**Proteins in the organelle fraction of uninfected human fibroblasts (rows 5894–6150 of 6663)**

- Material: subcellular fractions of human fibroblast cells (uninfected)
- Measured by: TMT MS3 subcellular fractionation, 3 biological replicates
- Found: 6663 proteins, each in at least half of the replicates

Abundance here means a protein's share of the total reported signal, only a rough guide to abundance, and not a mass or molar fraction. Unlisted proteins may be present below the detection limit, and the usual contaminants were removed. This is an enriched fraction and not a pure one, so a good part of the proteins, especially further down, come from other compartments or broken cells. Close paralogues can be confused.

Dual serine/threonine and tyrosine protein kinase (DSTYK): 16 ppm, annotated in: cytoplasm and cell membrane; Ribosomal biogenesis factor (RBIS): 16 ppm, annotated in: nucleus and nucleolus; Calcium/calmodulin-dependent protein kinase type 1 (CAMK1): 16 ppm, annotated in: cytoplasm and nucleus; Proteasome assembly chaperone 3 (PSMG3): 16 ppm; Mitotic spindle assembly checkpoint protein MAD2A (MAD2L1): 16 ppm, annotated in: nucleus and chromosome; Lysine-specific demethylase 6A (KDM6A): 16 ppm, annotated in: nucleus; GON-4-like protein (GON4L): 16 ppm, annotated in: nucleus; Mediator of RNA polymerase II transcription subunit 10 (MED10): 16 ppm, annotated in: nucleus; Phosphatidylinositol-3,5-bisphosphate 3-phosphatase MTMR14 (MTMR14): 16 ppm, annotated in: cytoplasm; Cell cycle checkpoint protein RAD17 (RAD17): 16 ppm, annotated in: nucleus and chromosome; Ataxin-1 (ATXN1): 16 ppm, annotated in: cytoplasm and nucleus; E3 ubiquitin-protein ligase RNF169 (RNF169): 16 ppm, annotated in: chromosome and nucleus; Reticulophagy regulator 3 (RETREG3): 16 ppm, annotated in: endoplasmic reticulum; Ataxin-3 (ATXN3): 16 ppm, annotated in: nucleus and lysosome; Syntaphilin (SNPH): 16 ppm, annotated in: membrane and synapse; Protein Shroom1 (SHROOM1): 16 ppm, annotated in: cytoplasm and cytoskeleton; Transformer-2 protein homolog alpha (TRA2A): 16 ppm, annotated in: nucleus; Genetic suppressor element 1 (GSE1): 16 ppm; Ankyrin-3 (ANK3): 16 ppm, annotated in: cytoplasm and cytoskeleton; DnaJ homolog subfamily B member 5 (DNAJB5): 16 ppm; Intermembrane lipid transfer protein VPS13B (VPS13B): 16 ppm, annotated in: recycling endosome membrane and cytoplasmic vesicle; General transcription factor 3C polypeptide 6 (GTF3C6): 16 ppm, annotated in: nucleus; Pre-mRNA-processing factor 39 (PRPF39): 16 ppm, annotated in: nucleus; High affinity cAMP-specific and IBMX-insensitive 3',5'-cyclic phosphodiesterase 8A (PDE8A): 16 ppm, found in 2 of 3; Protein ZNRD2 (ZNRD2): 16 ppm, annotated in: cytoplasm; Breast cancer metastasis-suppressor 1 (BRMS1): 16 ppm, annotated in: nucleus and cytoplasm; SUZ RNA-binding domain-containing (SZRD1): 16 ppm; Zinc finger protein 593 (ZNF593): 16 ppm, annotated in: nucleus and nucleolus; 6-phosphofructo-2-kinase/fructose-2,6-bisphosphatase 3 (PFKFB3): 16 ppm; Ubiquitin carboxyl-terminal hydrolase 25 (USP25): 16 ppm, annotated in: cytoplasm and nucleus.
Reticulon-2 (RTN2): 16 ppm, found in 2 of 3, annotated in: endoplasmic reticulum and sarcoplasmic reticulum membrane; Interferon-related developmental regulator 2 (IFRD2): 16 ppm, found in 2 of 3; Oxysterol-binding protein 2 (OSBP2): 16 ppm, annotated in: membrane and cytoplasmic vesicle; TBC1 domain family member 8 (TBC1D8): 16 ppm, found in 2 of 3; DNA-directed RNA polymerase III subunit RPC6 (POLR3F): 16 ppm, annotated in: nucleus; NF-kappa-B inhibitor epsilon (NFKBIE): 16 ppm, annotated in: cytoplasm; F-box only protein 4 (FBXO4): 16 ppm, annotated in: cytoplasm; Ribonuclease H2 subunit C (RNASEH2C): 16 ppm, annotated in: nucleus; Receptor-type tyrosine-protein phosphatase eta (PTPRJ): 16 ppm, found in 2 of 3, annotated in: cell membrane and cell projection; Terminal nucleotidyltransferase 4A (TENT4A): 16 ppm, found in 2 of 3, annotated in: cytoplasm and nucleus; Mitochondrial basic amino acids transporter (SLC25A29): 16 ppm, annotated in: mitochondrion; Exosome complex component RRP41 (EXOSC4): 16 ppm, annotated in: cytoplasm and nucleus; DNA excision repair protein ERCC-1 (ERCC1): 16 ppm, annotated in: nucleus and cytoplasm; Protein timeless homolog (TIMELESS): 16 ppm, annotated in: nucleus and chromosome; Plexin-A2 (PLXNA2): 16 ppm, annotated in: cell membrane; N-acetyltransferase ESCO2 (ESCO2): 16 ppm, annotated in: nucleus and chromosome; E3 ubiquitin-protein ligase makorin-1 (MKRN1): 16 ppm; Pleckstrin homology domain-containing family G member 3 (PLEKHG3): 16 ppm, annotated in: cytoplasm and cytoskeleton; Inactive ubiquitin thioesterase OTULINL (OTULINL): 16 ppm, annotated in: cytoplasm and endoplasmic reticulum; Little elongation complex subunit 1 (ICE1): 16 ppm, annotated in: nucleus and cajal body; Ankyrin repeat domain-containing protein 13D (ANKRD13D): 16 ppm, annotated in: cell membrane and late endosome; Small nuclear ribonucleoprotein E (SNRPE): 16 ppm, annotated in: cytoplasm and cytosol; Centromere protein N (CENPN): 16 ppm, annotated in: nucleus and chromosome; RWD domain-containing protein 4 (RWDD4): 16 ppm; Non-structural maintenance of chromosomes element 1 homolog (NSMCE1): 16 ppm, annotated in: nucleus and chromosome; GrpE protein homolog 2, mitochondrial (GRPEL2): 16 ppm, annotated in: mitochondrion; Gamma-aminobutyric acid receptor-associated protein-like 1 (GABARAPL1): 16 ppm, annotated in: cytoplasmic vesicle and autophagosome; Transcription factor Sp3 (SP3): 15 ppm, annotated in: nucleus and pml body; Peroxisomal leader peptide-processing protease (TYSND1): 15 ppm, annotated in: peroxisome; Magnesium-dependent phosphatase 1 (MDP1): 15 ppm.
Abscission/NoCut checkpoint regulator (ZFYVE19): 15 ppm, annotated in: cytoplasm and cytoskeleton; Prefoldin subunit 4 (PFDN4): 15 ppm, annotated in: nucleus and cytoplasm; Cystathionine gamma-lyase (CTH): 15 ppm, annotated in: cytoplasm; Protein FAM167A (FAM167A): 15 ppm, found in 2 of 3; Sentrin-specific protease 2 (SENP2): 15 ppm, annotated in: nucleus and nuclear pore complex; Katanin-interacting protein (KATNIP): 15 ppm, annotated in: cytoplasm and cytoskeleton; Probable aminopeptidase NPEPL1 (NPEPL1): 15 ppm; E3 ubiquitin-protein ligase RNF115 (RNF115): 15 ppm, annotated in: cytoplasm and nucleus; Thioredoxin domain-containing protein 11 (TXNDC11): 15 ppm, annotated in: endoplasmic reticulum; DmX-like protein 2 (DMXL2): 15 ppm, annotated in: cytoplasmic vesicle and secretory vesicle; Box C/D snoRNA protein 1 (ZNHIT6): 15 ppm; Probable RNA/DNA demethylase ALKBH6 (ALKBH6): 15 ppm, annotated in: cytoplasm and nucleus; Calcium-binding protein 39-like (CAB39L): 15 ppm; tRNA (guanine-N(7)-)-methyltransferase non-catalytic subunit WDR4 (WDR4): 15 ppm, annotated in: nucleus and chromosome; Protein FRA10AC1 (FRA10AC1): 15 ppm, annotated in: nucleus; Acylphosphatase-1 (ACYP1): 15 ppm; E3 SUMO-protein ligase CBX4 (CBX4): 15 ppm, annotated in: nucleus; Teashirt homolog 3 (TSHZ3): 15 ppm, annotated in: nucleus and cell projection; Serpin B9 (SERPINB9): 15 ppm, annotated in: cytoplasm; Polyhomeotic-like protein 3 (PHC3): 15 ppm, annotated in: nucleus; ATP synthase mitochondrial F1 complex assembly factor 2 (ATPAF2): 15 ppm, annotated in: mitochondrion; Reduced folate transporter (SLC19A1): 15 ppm, annotated in: cell membrane and apical cell membrane; Dolichyl-diphosphooligosaccharide--protein glycosyltransferase subunit DAD1 (DAD1): 15 ppm, annotated in: endoplasmic reticulum; Paraneoplastic antigen Ma2 (PNMA2): 15 ppm, annotated in: nucleus and nucleolus; RNA polymerase II-associated protein 1 (RPAP1): 15 ppm, annotated in: nucleus; Tubulin epsilon chain (TUBE1): 15 ppm, found in 2 of 3, annotated in: cytoplasm and cytoskeleton; SH3-containing GRB2-like protein 3-interacting protein 1 (SGIP1): 15 ppm, found in 2 of 3, annotated in: membrane and clathrin-coated pit; IQ motif and SEC7 domain-containing protein 2 (IQSEC2): 15 ppm, annotated in: cytoplasm; Synaptophysin-like protein 2 (SYPL2): 15 ppm, annotated in: membrane; BTB/POZ domain-containing protein KCTD21 (KCTD21): 15 ppm.
Coiled-coil alpha-helical rod protein 1 (CCHCR1): 15 ppm, annotated in: cytoplasm and nucleus; Phosphorylase b kinase gamma catalytic chain, liver/testis isoform (PHKG2): 15 ppm; Biorientation of chromosomes in cell division protein 1 (BOD1): 15 ppm, annotated in: cytoplasm and cytoskeleton; Splicing factor YJU2 (YJU2): 15 ppm, annotated in: nucleus; Acylphosphatase-2 (ACYP2): 15 ppm; ATP-dependent DNA helicase Q4 (RECQL4): 15 ppm, annotated in: cytoplasm and nucleus; Phospholysine phosphohistidine inorganic pyrophosphate phosphatase (LHPP): 15 ppm, annotated in: cytoplasm and nucleus; PHD finger protein 10 (PHF10): 15 ppm, annotated in: nucleus; Fas apoptotic inhibitory molecule 1 (FAIM): 15 ppm, annotated in: cytoplasm; Glutaminyl-peptide cyclotransferase-like protein (QPCTL): 15 ppm, annotated in: Golgi; Chaperone Ric-8B (RIC8B): 15 ppm, annotated in: cytoplasm and cell cortex; Ankyrin repeat and SOCS box protein 6 (ASB6): 15 ppm, annotated in: cytoplasm; Hepatoma-derived growth factor-related protein 3 (HDGFL3): 15 ppm, annotated in: nucleus; F-box/WD repeat-containing protein 11 (FBXW11): 15 ppm, annotated in: cytoplasm and nucleus; Ubiquitin carboxyl-terminal hydrolase 40 (USP40): 15 ppm; Histone acetyltransferase KAT8 (KAT8): 15 ppm, annotated in: nucleus and chromosome; Uracil-DNA glycosylase (UNG): 15 ppm, annotated in: mitochondrion and nucleus; FLYWCH family member 2 (FLYWCH2): 15 ppm; Nuclear factor of activated T-cells, cytoplasmic 1 (NFATC1): 15 ppm, found in 2 of 3, annotated in: cytoplasm and nucleus; E3 ubiquitin-protein transferase RMND5A (RMND5A): 15 ppm, annotated in: nucleus and nucleoplasm; Casein kinase I isoform delta (CSNK1D): 15 ppm, annotated in: cytoplasm and nucleus; PAN2-PAN3 deadenylation complex catalytic subunit PAN2 (PAN2): 15 ppm, annotated in: cytoplasm and p-body; DNA-directed RNA polymerase III subunit RPC4 (POLR3D): 15 ppm, annotated in: nucleus; Transcriptional enhancer factor TEF-1 (TEAD1): 15 ppm, annotated in: nucleus; Ras-related protein Rab-7b (RAB7B): 15 ppm, annotated in: late endosome and lysosome; Ribonuclease P protein subunit p29 (POP4): 15 ppm, annotated in: nucleus and nucleolus; Protein deacetylase HDAC6 (HDAC6): 15 ppm, annotated in: cytoplasm and cytoskeleton; PHD finger protein 20-like protein 1 (PHF20L1): 15 ppm, annotated in: nucleus; Cytochrome c oxidase assembly factor 1 homolog (COA1): 15 ppm, annotated in: mitochondrion; Alpha-1-syntrophin (SNTA1): 15 ppm, annotated in: cell membrane and sarcolemma.
RecQ-mediated genome instability protein 1 (RMI1): 15 ppm, annotated in: nucleus; UPF0415 protein C7orf25 (C7orf25): 15 ppm; Sin3 histone deacetylase corepressor complex component SDS3 (SUDS3): 15 ppm, annotated in: nucleus; MAP kinase-interacting serine/threonine-protein kinase 1 (MKNK1): 15 ppm, annotated in: cytoplasm and nucleus; Zinc finger protein 143 (ZNF143): 15 ppm, annotated in: nucleus; E3 ubiquitin-protein ligase TRIM65 (TRIM65): 15 ppm, annotated in: cytoplasm; Multiple myeloma tumor-associated protein 2 (MMTAG2): 15 ppm; T-box transcription factor TBX2 (TBX2): 15 ppm, annotated in: nucleus; Tumor protein D52 (TPD52): 15 ppm, found in 2 of 3; Thyroid transcription factor 1-associated protein 26 (CCDC59): 15 ppm, annotated in: nucleus; Uroporphyrinogen-III synthase (Mgu): 15 ppm, annotated in: cytoplasm and cytosol; FAD-linked sulfhydryl oxidase ALR (GFER): 15 ppm, annotated in: mitochondrion and cytoplasm; Myocyte-specific enhancer factor 2D (MEF2D): 14 ppm, annotated in: nucleus; Cellular tumor antigen p53 (TP53): 14 ppm, annotated in: cytoplasm and nucleus; Zinc finger X-chromosomal protein (ZFX): 14 ppm, annotated in: nucleus; Tumor necrosis factor alpha-induced protein 8 (TNFAIP8): 14 ppm, annotated in: cytoplasm; Splicing regulator SDE2 (SDE2): 14 ppm, annotated in: nucleus and cytoplasm; Leucine-zipper-like transcriptional regulator 1 (LZTR1): 14 ppm, annotated in: endomembrane system and recycling endosome; Microtubule nucleation factor SSNA1 (SSNA1): 14 ppm, annotated in: nucleus and cytoplasm; Synaptogyrin-1 (SYNGR1): 14 ppm, annotated in: cytoplasmic vesicle and secretory vesicle; Centromere protein L (CENPL): 14 ppm, annotated in: nucleus and chromosome; Deaminated glutathione amidase (NIT1): 14 ppm, annotated in: mitochondrion and cytoplasm; Dual specificity mitogen-activated protein kinase kinase 7 (MAP2K7): 14 ppm, annotated in: nucleus and cytoplasm; Calcineurin subunit B type 2 (PPP3R2): 14 ppm, annotated in: mitochondrion; Arf-GAP domain and FG repeat-containing protein 2 (AGFG2): 14 ppm; Centromere protein K (CENPK): 14 ppm, annotated in: nucleus and chromosome; DnaJ homolog subfamily C member 14 (DNAJC14): 14 ppm, annotated in: endoplasmic reticulum; Dual specificity protein kinase CLK1 (CLK1): 14 ppm, annotated in: nucleus; Chromodomain-helicase-DNA-binding protein 5 (CHD5): 14 ppm, annotated in: nucleus and chromosome; N-acetylglucosamine-6-phosphate deacetylase (AMDHD2): 14 ppm.
NudC domain-containing protein 2 (NUDCD2): 14 ppm, annotated in: chromosome and centromere; 2-(3-amino-3-carboxypropyl)histidine synthase subunit 1 (DPH1): 14 ppm, annotated in: nucleus and cytoplasm; GTP-binding protein Rit1 (RIT1): 14 ppm, annotated in: cell membrane; RNA binding motif protein, X-linked-like-1 (RBMXL1): 14 ppm, annotated in: nucleus; G patch domain-containing protein 2 (GPATCH2): 14 ppm, annotated in: nucleus and nucleolus; Homocysteine-responsive endoplasmic reticulum-resident ubiquitin-like domain member 1 protein (HERPUD1): 14 ppm, annotated in: endoplasmic reticulum; Importin-13 (IPO13): 14 ppm, annotated in: cytoplasm and nucleus; Tapasin-related protein (TAPBPL): 14 ppm, annotated in: cell membrane and endoplasmic reticulum; Homeobox protein SIX4 (SIX4): 14 ppm, annotated in: nucleus and cytoplasm; Leucine-rich repeat-containing protein 20 (LRRC20): 14 ppm, found in 2 of 3; Protein O-linked-mannose beta-1,4-N-acetylglucosaminyltransferase 2 (POMGNT2): 14 ppm, found in 2 of 3, annotated in: endoplasmic reticulum; Ciliary rootlet coiled-coil protein 2 (CROCC2): 14 ppm; Amyloid-beta A4 precursor protein-binding family A member 2 (APBA2): 14 ppm; Protein PRR14L (PRR14L): 14 ppm; Sulfiredoxin-1 (SRXN1): 14 ppm, annotated in: cytoplasm; F-box/LRR-repeat protein 6 (FBXL6): 14 ppm; Midkine (MDK): 14 ppm, found in 2 of 3, annotated in: secreted; Protein lin-7 homolog A (LIN7A): 14 ppm, found in 2 of 3, annotated in: cell membrane and basolateral cell membrane; Centrosomal protein kizuna (KIZ): 14 ppm, annotated in: cytoplasm and cytoskeleton; Sorting nexin-21 (SNX21): 14 ppm, annotated in: cytoplasmic vesicle membrane and early endosome membrane; Interleukin-7 receptor subunit alpha (IL7R): 14 ppm, found in 2 of 3, annotated in: cell membrane and secreted; Exopolyphosphatase PRUNE1 (PRUNE1): 14 ppm, annotated in: cytoplasm and nucleus; Smad nuclear-interacting protein 1 (SNIP1): 14 ppm, annotated in: nucleus; Ubiquitin carboxyl-terminal hydrolase MINDY-3 (MINDY3): 14 ppm, annotated in: nucleus; CDK2-associated and cullin domain-containing protein 1 (CACUL1): 14 ppm; Protein FAM204A (FAM204A): 14 ppm; tRNA N6-adenosine threonylcarbamoyltransferase (OSGEP): 14 ppm, annotated in: cytoplasm and nucleus; Prostaglandin E synthase (PTGES): 14 ppm, found in 2 of 3, annotated in: membrane and cytoplasm; BUD13 homolog (BUD13): 14 ppm, annotated in: nucleus; Ubiquitin-associated domain-containing protein 1 (UBAC1): 14 ppm, annotated in: cytoplasm.
UPF0606 protein KIAA1549 (KIAA1549): 14 ppm, found in 2 of 3, annotated in: membrane and cell projection; Kelch-like protein 20 (KLHL20): 14 ppm, annotated in: cytoplasm and perinuclear region; Guanidinoacetate N-methyltransferase (GAMT): 14 ppm; Alpha-synuclein (SNCA): 14 ppm, found in 2 of 3, annotated in: cytoplasm and membrane; COUP transcription factor 1 (NR2F1): 14 ppm, annotated in: nucleus; ATPase family AAA domain-containing protein 2B (ATAD2B): 14 ppm, annotated in: nucleus; Aprataxin (APTX): 13 ppm, annotated in: nucleus and nucleoplasm; Cytochrome P450 4V2 (CYP4V2): 13 ppm, annotated in: endoplasmic reticulum; Probable ribosome biogenesis protein RLP24 (RSL24D1): 13 ppm, annotated in: nucleus and nucleolus; Protein unc-119 homolog A (UNC119): 13 ppm, annotated in: cytoplasm and cytoskeleton; E3 ubiquitin-protein ligase RING1 (RING1): 13 ppm, annotated in: nucleus; Integrator complex subunit 5 (INTS5): 13 ppm, annotated in: nucleus and cytoplasm; Histone-lysine N-methyltransferase SUV39H2 (SUV39H2): 13 ppm, annotated in: nucleus and chromosome; Kynurenine--oxoglutarate transaminase 1 (KYAT1): 13 ppm, annotated in: cytoplasm and cytosol; 18S rRNA (guanine-N(7))-methyltransferase (BUD23): 13 ppm, annotated in: nucleus and nucleoplasm; Peflin (PEF1): 13 ppm, annotated in: cytoplasm and endoplasmic reticulum; Cytosolic iron-sulfur assembly component 2B (CIAO2B): 13 ppm, annotated in: nucleus and cytoplasm; Histone lysine demethylase PHF8 (PHF8): 13 ppm, annotated in: nucleus and nucleolus; Serine/threonine-protein phosphatase 2A 56 kDa regulatory subunit alpha isoform (PPP2R5A): 13 ppm, annotated in: cytoplasm and nucleus; Vasculin (GPBP1): 13 ppm, annotated in: nucleus and cytoplasm; Transcriptional-regulating factor 1 (TRERF1): 13 ppm, annotated in: nucleus; Pyridine nucleotide-disulfide oxidoreductase domain-containing protein 1 (PYROXD1): 13 ppm, annotated in: nucleus and cytoplasm; Microspherule protein 1 (MCRS1): 13 ppm, annotated in: nucleus and nucleolus; Heat shock 70 kDa protein 1-like (HSPA1L): 13 ppm; AP-4 complex accessory subunit Tepsin (TEPSIN): 13 ppm, annotated in: Golgi and cytoplasmic vesicle; E3 ubiquitin-protein ligase Praja-2 (PJA2): 13 ppm, annotated in: cytoplasm and cell membrane; Origin recognition complex subunit 6 (ORC6): 13 ppm, annotated in: nucleus; Nucleoporin Nup43 (NUP43): 13 ppm, annotated in: chromosome and centromere; Centrosomal protein of 76 kDa (CEP76): 13 ppm, annotated in: cytoplasm and cytoskeleton; E3 ubiquitin-protein ligase RBX1 (RBX1): 13 ppm, annotated in: cytoplasm and nucleus.
Bromodomain and WD repeat-containing protein 1 (BRWD1): 13 ppm, annotated in: cytoplasm and nucleus; Breast cancer metastasis-suppressor 1-like protein (BRMS1L): 13 ppm, annotated in: nucleus; Homeobox protein Hox-C11 (HOXC11): 13 ppm, annotated in: nucleus; Folliculin-interacting protein 1 (FNIP1): 13 ppm, annotated in: lysosome and cytoplasm; EEF1A lysine methyltransferase 2 (EEF1AKMT2): 13 ppm, annotated in: cytoplasm and nucleus; DNA-binding protein inhibitor ID-3 (ID3): 13 ppm, annotated in: nucleus; Calcium/calmodulin-dependent protein kinase kinase 1 (CAMKK1): 13 ppm, annotated in: cytoplasm and nucleus; E3 ubiquitin-protein ligase MARCHF7 (MARCHF7): 13 ppm, found in 2 of 3, annotated in: cytoplasm; Non-structural maintenance of chromosomes element 4 homolog A (NSMCE4A): 13 ppm, annotated in: nucleus and chromosome; Ubiquitin-conjugating enzyme E2 D1 (UBE2D1): 13 ppm, found in 2 of 3, annotated in: cytoplasm; Tumor necrosis factor receptor superfamily member 3 (LTBR): 13 ppm, annotated in: membrane; UPF0690 protein C1orf52 (C1orf52): 13 ppm; Acyl-coenzyme A diphosphatase NUDT19 (NUDT19): 13 ppm, found in 2 of 3, annotated in: peroxisome; Uridine-cytidine kinase 1 (UCK1): 13 ppm; Serine/threonine-protein kinase Nek3 (NEK3): 13 ppm, annotated in: cytoplasm and cell projection; Ubiquitin-conjugating enzyme E2 E1 (UBE2E1): 13 ppm, annotated in: nucleus; U6 snRNA-associated Sm-like protein LSm3 (LSM3): 13 ppm, annotated in: nucleus; Mediator of RNA polymerase II transcription subunit 20 (MED20): 13 ppm, annotated in: nucleus; Myeloid leukemia factor 2 (MLF2): 13 ppm, annotated in: cytoplasm and nucleus; snRNA-activating protein complex subunit 4 (SNAPC4): 13 ppm, annotated in: nucleus; Nuclear nucleic acid-binding protein C1D (C1D): 13 ppm, annotated in: nucleus and cytoplasm; Serine/threonine-protein phosphatase 2A 55 kDa regulatory subunit B delta isoform (PPP2R2D): 13 ppm, annotated in: cytoplasm; Suppressor APC domain-containing protein 2 (SAPCD2): 13 ppm, annotated in: cytoplasm and nucleus; Protein Largen (PRR16): 13 ppm; Nuclear factor of activated T-cells, cytoplasmic 3 (NFATC3): 13 ppm, annotated in: cytoplasm and nucleus; WD repeat domain-containing protein 83 (WDR83): 13 ppm, annotated in: cytoplasm and lysosome; Tetratricopeptide repeat protein 31 (TTC31): 13 ppm; Ribosomal protein S6 kinase beta-2 (RPS6KB2): 13 ppm, annotated in: cytoplasm and nucleus; BBSome complex member BBS4 (BBS4): 13 ppm, annotated in: cytoplasm and cytoskeleton; Sorting nexin-15 (SNX15): 13 ppm, annotated in: cytoplasm and membrane.
Methionyl-tRNA formyltransferase, mitochondrial (MTFMT): 13 ppm, annotated in: mitochondrion; KAT8 regulatory NSL complex subunit 1 (KANSL1): 13 ppm, annotated in: nucleus and chromosome; Cilia- and flagella-associated protein 410 (CFAP410): 13 ppm, annotated in: mitochondrion and cytoplasm; Solute carrier family 2, facilitated glucose transporter member 6 (SLC2A6): 13 ppm, found in 2 of 3, annotated in: lysosome; Histone chaperone ASF1B (ASF1B): 13 ppm, annotated in: nucleus and cytoplasm; Glutathione S-transferase theta-1 (GSTT1): 13 ppm, annotated in: cytoplasm; E3 ubiquitin-protein ligase HACE1 (HACE1): 13 ppm, annotated in: Golgi and cytoplasm; MAP3K12-binding inhibitory protein 1 (MBIP): 13 ppm, annotated in: nucleus and cytoplasm; Zinc finger protein Rlf (RLF): 13 ppm, annotated in: nucleus; NAD-dependent protein deacylase sirtuin-5, mitochondrial (SIRT5): 13 ppm, annotated in: mitochondrion and cytoplasm; Nuclear exosome regulator NRDE2 (NRDE2): 13 ppm, annotated in: nucleus and nucleolus; Probable ATP-dependent RNA helicase DHX34 (DHX34): 13 ppm; TSC22 domain family protein 4 (TSC22D4): 13 ppm, annotated in: nucleus and cytoplasm; Reticulophagy regulator 2 (RETREG2): 13 ppm, annotated in: endoplasmic reticulum; POU domain, class 2, transcription factor 1 (POU2F1): 13 ppm, annotated in: nucleus; 3 beta-hydroxysteroid dehydrogenase type 7 (HSD3B7): 13 ppm, annotated in: endoplasmic reticulum; DNA-directed RNA polymerase II subunit RPB9 (POLR2I): 13 ppm, annotated in: nucleus and nucleolus.